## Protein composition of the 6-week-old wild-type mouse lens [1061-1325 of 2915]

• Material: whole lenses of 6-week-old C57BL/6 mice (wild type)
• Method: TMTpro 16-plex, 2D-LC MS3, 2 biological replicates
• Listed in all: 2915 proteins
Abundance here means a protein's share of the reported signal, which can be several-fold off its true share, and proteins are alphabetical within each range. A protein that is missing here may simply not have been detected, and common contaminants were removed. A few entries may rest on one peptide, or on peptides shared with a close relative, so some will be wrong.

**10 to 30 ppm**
Acaca (Acetyl-CoA carboxylase 1) [Q5SWU9]; Acat1 (Acetyl-CoA acetyltransferase, mitochondrial) [Q8QZT1]; Acat2 (Acetyl-CoA acetyltransferase, cytosolic) [Q8CAY6]; Afdn (Afadin) [Q9QZQ1]; Agl (Glycogen debranching enzyme) [F8VPN4]; Agpat3 (1-acyl-sn-glycerol-3-phosphate acyltransferase gamma) [Q9D517]; Ahcyl1 (S-adenosylhomocysteine hydrolase-like protein 1) [Q80SW1]; Alox15 (Polyunsaturated fatty acid lipoxygenase ALOX15) [P39654]; Ap1m1 (AP-1 complex subunit mu-1) [P35585]; Api5 (Apoptosis inhibitor 5) [O35841]; Arf5 (ADP-ribosylation factor 5) [P84084]; Arih1 (E3 ubiquitin-protein ligase ARIH1) [Q9Z1K5]; Aspscr1 (Tether containing UBX domain for GLUT4) [Q8VBT9]; Atg3 (Ubiquitin-like-conjugating enzyme ATG3) [Q9CPX6]; Atp5mc2 (ATP synthase F(0) complex subunit C2, mitochondrial) [P56383]; B3gnt5 (Lactosylceramide 1,3-N-acetyl-beta-D-glucosaminyltransferase) [Q8BGY6]; B9d2 (B9 domain-containing protein 2) [Q3UK10]; Bag6 (Large proline-rich protein BAG6) [Q9Z1R2].
Bcl2l13 (Bcl-2-like protein 13) [P59017]; Bin1 (Myc box-dependent-interacting protein 1) [O08539]; Btf3 (Transcription factor BTF3) [Q64152]; Calu (Calumenin) [O35887]; Camk2g (Calcium/calmodulin-dependent protein kinase type II subunit gamma) [Q923T9]; Caprin1 (Caprin-1) [Q60865]; Capza1 (F-actin-capping protein subunit alpha-1) [P47753]; Carm1 (Histone-arginine methyltransferase CARM1) [Q9WVG6]; Cast (Calpastatin) [P51125]; Cdc37 (Hsp90 co-chaperone Cdc37) [Q61081]; Chmp2a (Charged multivesicular body protein 2a) [Q9DB34]; Cisd1 (CDGSH iron-sulfur domain-containing protein 1) [Q91WS0]; Clpp (ATP-dependent Clp protease proteolytic subunit, mitochondrial) [O88696]; Clta (Clathrin light chain A) [O08585]; Clu (Clusterin) [Q06890]; Col4a1 (Collagen alpha-1(IV) chain) [P02463]; Comt (Catechol O-methyltransferase) [O88587]; Cope (Coatomer subunit epsilon) [O89079].
Cops8 (COP9 signalosome complex subunit 8) [Q8VBV7]; Crkl (Crk-like protein) [P47941]; Csk (Tyrosine-protein kinase CSK) [P41241]; Csrp2 (Cysteine and glycine-rich protein 2) [P97314]; Ctps2 (CTP synthase 2) [P70303]; Cyc1 (Cytochrome c1, heme protein, mitochondrial) [Q9D0M3]; Cycs (Cytochrome c, somatic) [P62897]; Dctn5 (Dynactin subunit 5) [Q9QZB9]; Ddx6 (Probable ATP-dependent RNA helicase DDX6) [P54823]; Dhx29 (ATP-dependent RNA helicase DHX29) [Q6PGC1]; Dhx30 (ATP-dependent RNA helicase DHX30) [Q99PU8]; Dhx32 (Putative pre-mRNA-splicing factor ATP-dependent RNA helicase DHX32) [Q8BZS9]; Dip2b (Disco-interacting protein 2 homolog B) [Q3UH60]; Dnajc5 (DnaJ homolog subfamily C member 5) [P60904]; Dpysl5 (Dihydropyrimidinase-related protein 5) [Q9EQF6]; Dsp (Desmoplakin) [E9Q557]; Dusp3 (Dual specificity protein phosphatase 3) [Q9D7X3]; Dynlrb1 (Dynein light chain roadblock-type 1) [P62627].
Edf1 (Endothelial differentiation-related factor 1) [Q9JMG1]; Eif2b2 (Translation initiation factor eIF2B subunit beta) [Q99LD9]; Eif4e (Eukaryotic translation initiation factor 4E) [P63073]; Eif4h (Eukaryotic translation initiation factor 4H) [Q9WUK2]; Emc1 (ER membrane protein complex subunit 1) [Q8C7X2]; Ensa (Alpha-endosulfine) [P60840]; Epm2aip1 (EPM2A-interacting protein 1) [Q8VEH5]; Ergic1 (Endoplasmic reticulum-Golgi intermediate compartment protein 1) [Q9DC16]; Eri3 (ERI1 exoribonuclease 3) [Q8C460]; Erich5 (Glutamate-rich protein 5) [Q8K0S2]; Erlin2 (Erlin-2) [Q8BFZ9]; Faf2 (FAS-associated factor 2) [Q3TDN2]; Fkbp2 (Peptidyl-prolyl cis-trans isomerase FKBP2) [P45878]; Fkbp9 (Peptidyl-prolyl cis-trans isomerase FKBP9) [Q9Z247]; Fnta (Protein farnesyltransferase/geranylgeranyltransferase type-1 subunit alpha) [Q61239]; Fxr1 (RNA-binding protein FXR1) [Q61584]; Gatd3 (Glutamine amidotransferase-like class 1 domain-containing protein 3, mitochondrial) [Q9D172]; Gnai2 (Guanine nucleotide-binding protein G(i) subunit alpha-2) [P08752].
Gnl1 (Guanine nucleotide-binding protein-like 1) [P36916]; Gnpda2 (Glucosamine-6-phosphate deaminase 2) [Q9CRC9]; Gsr (Glutathione reductase, mitochondrial) [P47791]; Gstm7 (Glutathione S-transferase Mu 7) [Q80W21]; H2bc14 (Histone H2B type 1-M) [P10854]; Hm13 (Signal peptide peptidase) [Q9D8V0]; Hnrnpul2 (Heterogeneous nuclear ribonucleoprotein U-like protein 2) [Q00PI9]; Hsd17b10 (3-hydroxyacyl-CoA dehydrogenase type-2) [O08756]; Hsd17b4 (Peroxisomal multifunctional enzyme type 2) [P51660]; Hsdl2 (Hydroxysteroid dehydrogenase-like protein 2) [Q2TPA8]; Idh3a (Isocitrate dehydrogenase [NAD] subunit alpha, mitochondrial) [Q9D6R2]; Igf2bp2 (Insulin-like growth factor 2 mRNA-binding protein 2) [Q5SF07]; Ilf3 (Interleukin enhancer-binding factor 3) [Q9Z1X4]; Itga6 (Integrin alpha-6) [Q61739]; Kif5c (Kinesin heavy chain isoform 5C) [P28738]; Kras (GTPase KRas) [P32883]; Lactb2 (Endoribonuclease LACTB2) [Q99KR3]; Lrrc47 (Leucine-rich repeat-containing protein 47) [Q505F5].
Lsamp (Limbic system-associated membrane protein) [Q8BLK3]; Lyz2 (Lysozyme C-2) [P08905]; Lztfl1 (Leucine zipper transcription factor-like protein 1) [Q9JHQ5]; Maged2 (MAGE family member D2) [Q9ER67]; Magoh (Protein mago nashi homolog) [P61327]; Map2k3 (Dual specificity mitogen-activated protein kinase kinase 3) [O09110]; Marcksl1 (MARCKS-related protein) [P28667]; Matr3 (Matrin-3) [Q8K310]; Mthfd1l (Monofunctional C1-tetrahydrofolate synthase, mitochondrial) [Q3V3R1]; Mtpn (Myotrophin) [P62774]; Mydgf (Myeloid-derived growth factor) [Q9CPT4]; Myl12b (Myosin regulatory light chain 12B) [Q3THE2]; Napg (Gamma-soluble NSF attachment protein) [Q9CWZ7]; Naxe (NAD(P)H-hydrate epimerase) [Q8K4Z3]; Ndufb4 (NADH dehydrogenase [ubiquinone] 1 beta subcomplex subunit 4) [Q9CQC7]; Ndufs1 (NADH-ubiquinone oxidoreductase 75 kDa subunit, mitochondrial) [Q91VD9]; Ndufs2 (NADH dehydrogenase [ubiquinone] iron-sulfur protein 2, mitochondrial) [Q91WD5]; Ndufv1 (NADH dehydrogenase [ubiquinone] flavoprotein 1, mitochondrial) [Q91YT0].
Nhlrc2 (NHL repeat-containing protein 2) [Q8BZW8]; Nipsnap2 (Protein NipSnap homolog 2) [O55126]; Nomo1 (BOS complex subunit NOMO1) [Q6GQT9]; Nudt3 (Diphosphoinositol polyphosphate phosphohydrolase 1) [Q9JI46]; Nudt5 (ADP-sugar pyrophosphatase) [Q9JKX6]; Oat (Ornithine aminotransferase, mitochondrial) [P29758]; Ostf1 (Osteoclast-stimulating factor 1) [Q62422]; Parp1 (Poly [ADP-ribose] polymerase 1) [P11103]; Pde6d (Retinal rod rhodopsin-sensitive cGMP 3',5'-cyclic phosphodiesterase subunit delta) [O55057]; Pdpk1 (3-phosphoinositide-dependent protein kinase 1) [Q9Z2A0]; Pfdn6 (Prefoldin subunit 6) [Q03958]; Pgp (Glycerol-3-phosphate phosphatase) [Q8CHP8]; Pgrmc1 (Membrane-associated progesterone receptor component 1) [O55022]; Pla2g7 (Platelet-activating factor acetylhydrolase) [Q60963]; Por (NADPH--cytochrome P450 reductase) [P37040]; Prdx3 (Thioredoxin-dependent peroxide reductase, mitochondrial) [P20108]; Prpf19 (Pre-mRNA-processing factor 19) [Q99KP6]; Prps1 (Ribose-phosphate pyrophosphokinase 1) [Q9D7G0].
Prpsap1 (Phosphoribosyl pyrophosphate synthase-associated protein 1) [Q9D0M1]; Pycr2 (Pyrroline-5-carboxylate reductase 2) [Q922Q4]; Rab18 (Ras-related protein Rab-18) [P35293]; Rab1b (Ras-related protein Rab-1B) [Q9D1G1]; Rab35 (Ras-related protein Rab-35) [Q6PHN9]; Rpl22l1 (Ribosomal protein eL22-like 1) [Q9D7S7]; Rpl35 (Large ribosomal subunit protein uL29) [Q6ZWV7]; Rplp1 (Large ribosomal subunit protein P1) [P47955]; Rras2 (Ras-related protein R-Ras2) [P62071]; S100a11 (Protein S100-A11) [P50543]; Sccpdh (Saccharopine dehydrogenase-like oxidoreductase) [Q8R127]; Sec23ip (SEC23-interacting protein) [Q6NZC7]; Sec24c (Sec24 related gene family, member C (S. cerevisiae)) [G3X972]; Sepsecs (O-phosphoseryl-tRNA(Sec) selenium transferase) [Q6P6M7]; Septin8 (Septin-8) [Q8CHH9]; Septin9 (Septin-9) [Q80UG5]; Set (Protein SET) [Q9EQU5]; Setd7 (Histone-lysine N-methyltransferase SETD7) [Q8VHL1].
Sf3b2 (Splicing factor 3B subunit 2) [Q3UJB0]; Sin3b (Paired amphipathic helix protein Sin3b) [Q62141]; Sirt2 (NAD-dependent protein deacetylase sirtuin-2) [Q8VDQ8]; Skic8 (Superkiller complex protein 8) [Q9ERF3]; Slc25a1 (Tricarboxylate transport protein, mitochondrial) [Q8JZU2]; Smc1a (Structural maintenance of chromosomes protein 1A) [Q9CU62]; Snrpd2 (Small nuclear ribonucleoprotein Sm D2) [P62317]; Srrt (Serrate RNA effector molecule homolog) [Q99MR6]; Srsf1 (Serine/arginine-rich splicing factor 1) [Q6PDM2]; Ssb (Lupus La protein homolog) [P32067]; Stat5b (Signal transducer and activator of transcription 5B) [P42232]; Stk38 (Serine/threonine-protein kinase 38) [Q91VJ4]; Sub1 (Activated RNA polymerase II transcriptional coactivator p15) [P11031]; Sucla2 (Succinate--CoA ligase [ADP-forming] subunit beta, mitochondrial) [Q9Z2I9]; Suclg1 (Succinate--CoA ligase [ADP/GDP-forming] subunit alpha, mitochondrial) [Q9WUM5]; Sugt1 (Protein SGT1 homolog) [Q9CX34]; Tbc1d17 (TBC1 domain family member 17) [Q8BYH7]; Tcof1 (Treacle protein) [O08784].
Tefm (Transcription elongation factor, mitochondrial) [Q5SSK3]; Tmed10 (Transmembrane emp24 domain-containing protein 10) [Q9D1D4]; Tmem47 (Transmembrane protein 47) [Q9JJG6]; Tnfaip8 (Tumor necrosis factor alpha-induced protein 8) [Q921Z5]; Tpmt (Thiopurine S-methyltransferase) [O55060]; Trappc6b (Trafficking protein particle complex subunit 6B) [Q9D289]; Trex1 (Three-prime repair exonuclease 1) [Q91XB0]; Tst (Thiosulfate sulfurtransferase) [P52196]; Tufm (Elongation factor Tu, mitochondrial) [Q8BFR5]; Txndc12 (Thioredoxin domain-containing protein 12) [Q9CQU0]; Txndc17 (Thioredoxin domain-containing protein 17) [Q9CQM5]; Ube2d2 (Ubiquitin-conjugating enzyme E2 D2) [P62838]; Ubfd1 (Ubiquitin domain-containing protein UBFD1) [Q78JW9]; Ubl4a (Ubiquitin-like protein 4A) [P21126]; Uchl5 (Ubiquitin carboxyl-terminal hydrolase isozyme L5) [Q9WUP7]; Ufd1 (Ubiquitin recognition factor in ER-associated degradation protein 1) [P70362]; Ufm1 (Ubiquitin-fold modifier 1) [P61961]; Ufsp2 (Ufm1-specific protease 2) [Q99K23].
Wipi1 (WD repeat domain phosphoinositide-interacting protein 1) [Q8R3E3]; Wnk1 (Serine/threonine-protein kinase WNK1) [P83741]; Zyx (Zyxin) [Q62523].

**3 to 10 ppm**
Actr1b (Beta-centractin) [Q8R5C5]; Adam10 (Disintegrin and metalloproteinase domain-containing protein 10) [O35598]; Aldh6a1 (Methylmalonate-semialdehyde/malonate-semialdehyde dehydrogenase [acylating], mitochondrial) [Q9EQ20]; Arl1 (ADP-ribosylation factor-like protein 1) [P61211]; Atox1 (Copper transport protein ATOX1) [O08997]; Bax (Apoptosis regulator BAX) [Q07813]; Birc7 (Baculoviral IAP repeat-containing protein 7) [A2AWP0]; Brox (BRO1 domain-containing protein BROX) [Q8K2Q7]; Chd4 (Chromodomain-helicase-DNA-binding protein 4) [Q6PDQ2]; Chmp1a (Charged multivesicular body protein 1a) [Q921W0]; Cops7a (COP9 signalosome complex subunit 7a) [Q9CZ04]; Cox5a (Cytochrome c oxidase subunit 5A, mitochondrial) [P12787]; Cpped1 (Serine/threonine-protein phosphatase CPPED1) [Q8BFS6]; Cyfip1 (Cytoplasmic FMR1-interacting protein 1) [Q7TMB8]; Dazap1 (DAZ-associated protein 1) [Q9JII5]; Ddost (Dolichyl-diphosphooligosaccharide--protein glycosyltransferase 48 kDa subunit) [O54734]; Ecpas (Proteasome adapter and scaffold protein ECM29) [Q6PDI5]; Elavl1 (ELAV-like protein 1) [P70372]; Faim (Fas apoptotic inhibitory molecule 1) [Q9WUD8]; Fam98a (Protein FAM98A) [Q3TJZ6]; Fat4 (Protocadherin Fat 4) [Q2PZL6]; Fus (RNA-binding protein FUS) [P56959].
Gmds (GDP-mannose 4,6 dehydratase) [Q8K0C9]; Gmppb (Mannose-1-phosphate guanylyltransferase catalytic subunit beta) [Q8BTZ7]; Gsk3b (Glycogen synthase kinase-3 beta) [Q9WV60]; Gstm4 (Glutathione S-transferase Mu 4) [Q8R5I6]; Gstm6 (Glutathione S-transferase Mu 6) [O35660]; H2az1 (Histone H2A.Z) [P0C0S6]; Hibadh (3-hydroxyisobutyrate dehydrogenase, mitochondrial) [Q99L13]; Hmga2 (High mobility group protein HMGI-C) [P52927]; Hnrnph3 (Heterogeneous nuclear ribonucleoprotein H3) [D3Z3N4]; Lsm4 (U6 snRNA-associated Sm-like protein LSm4) [Q9QXA5]; Lss (Lanosterol synthase) [Q8BLN5]; Mapre3 (Microtubule-associated protein RP/EB family member 3) [Q6PER3]; Mettl23 (Histone-arginine methyltransferase METTL23) [A2AA28]; Mpi (Mannose-6-phosphate isomerase) [Q924M7]; Msra (Mitochondrial peptide methionine sulfoxide reductase) [Q9D6Y7]; Myef2 (Myelin expression factor 2) [Q8C854]; Myg1 (MYG1 exonuclease) [Q9JK81]; Napepld (N-acyl-phosphatidylethanolamine-hydrolyzing phospholipase D) [Q8BH82]; Pacsin2 (Protein kinase C and casein kinase substrate in neurons protein 2) [Q9WVE8]; Parva (Alpha-parvin) [Q9EPC1]; Pdcd10 (Programmed cell death protein 10) [Q8VE70]; Pfas (Phosphoribosylformylglycinamidine synthase) [Q5SUR0].
Ppih (Peptidyl-prolyl cis-trans isomerase H) [Q9D868]; Ppil1 (Peptidyl-prolyl cis-trans isomerase-like 1) [Q9D0W5]; Prdx4 (Peroxiredoxin-4) [O08807]; Prkab2 (5'-AMP-activated protein kinase subunit beta-2) [Q6PAM0]; Prkacb (cAMP-dependent protein kinase catalytic subunit beta) [P68181]; Pstpip2 (Proline-serine-threonine phosphatase-interacting protein 2) [Q99M15]; Ptbp1 (Polypyrimidine tract-binding protein 1) [P17225]; Ptgr2 (Prostaglandin reductase 2) [Q8VDQ1]; Puf60 (Poly(U)-binding-splicing factor PUF60) [Q3UEB3]; Rab21 (Ras-related protein Rab-21) [P35282]; Reep5 (Receptor expression-enhancing protein 5) [Q60870]; Rraga (Ras-related GTP-binding protein A) [Q80X95]; Rras (Ras-related protein R-Ras) [P10833]; Sdk2 (Protein sidekick-2) [Q6V4S5]; Selenbp1 (Methanethiol oxidase) [P17563]; Sf3b1 (Splicing factor 3B subunit 1) [Q99NB9]; Slc20a2 (Sodium-dependent phosphate transporter 2) [Q80UP8]; Smarcc1 (SWI/SNF complex subunit SMARCC1) [P97496]; Snrpg (Small nuclear ribonucleoprotein G) [P62309]; Sntb1 (Beta-1-syntrophin) [Q99L88]; Snx2 (Sorting nexin-2) [Q9CWK8]; Snx3 (Sorting nexin-3) [O70492].
Srp54 (Signal recognition particle subunit SRP54) [P14576]; Srprb (Signal recognition particle receptor subunit beta) [P47758]; Stxbp1 (Syntaxin-binding protein 1) [O08599]; Tacc2 (Transforming acidic coiled-coil-containing protein 2) [Q9JJG0]; Tbc1d15 (TBC1 domain family member 15) [Q9CXF4]; Tmx3 (Protein disulfide-isomerase TMX3) [Q8BXZ1]; Tnrc6b (Trinucleotide repeat-containing gene 6B protein) [Q8BKI2]; Tpm3 (Tropomyosin alpha-3 chain) [P21107]; Tpr (Nucleoprotein TPR) [F6ZDS4]; Trnt1 (CCA tRNA nucleotidyltransferase 1, mitochondrial) [Q8K1J6]; Tspan14 (Tetraspanin-14) [Q8QZY6]; Txndc5 (Thioredoxin domain-containing protein 5) [Q91W90]; Uba2 (SUMO-activating enzyme subunit 2) [Q9Z1F9]; Vit (Vitrin) [Q8VHI5]; Vps4b (Vacuolar protein sorting-associated protein 4B) [P46467]; Washc5 (WASH complex subunit 5) [Q8C2E7].